## Mtx2 (LD33138p), Drosophila melanogaster [Q9VW58]

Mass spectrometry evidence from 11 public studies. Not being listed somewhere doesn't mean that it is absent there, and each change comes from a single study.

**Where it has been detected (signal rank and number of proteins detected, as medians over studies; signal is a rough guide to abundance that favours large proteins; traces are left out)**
• flight muscle | rank 1200 of 2200 (1 study)
• head | rank 2500 of 5300 (3 studies, 1700 to 2500)
• prepupa | rank 4800 of 6900 (1 study)

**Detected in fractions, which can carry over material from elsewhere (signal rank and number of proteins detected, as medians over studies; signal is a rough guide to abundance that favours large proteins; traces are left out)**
• Kc167 cells, nucleus | rank 690 of 3600 (1 study)
• embryo, nucleus | rank 940 of 3600 (1 study)
• L2-4 cells, membranes | rank 1200 of 3900 (1 study)

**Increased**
• P. entomophila infection (16 h) vs uninfected — dissected guts of adult female Drosophila melanogaster — 1.7x (n=5)

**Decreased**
• salm knockdown vs wild type — indirect flight muscles of adult Drosophila melanogaster — 1.6x (n=2)

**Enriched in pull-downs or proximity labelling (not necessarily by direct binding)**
• active TurboID-Rab2 Q65L vs inactive TurboID-Rab2 S20N — streptavidin pull-downs of biotinylated proteins from flies with pan-neuronal expression of TurboID-Rab2 — 2.4x (n=4)

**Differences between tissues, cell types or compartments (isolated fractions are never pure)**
• jump muscle vs flight muscle — Drosophila melanogaster — 5.6x lower (n=2)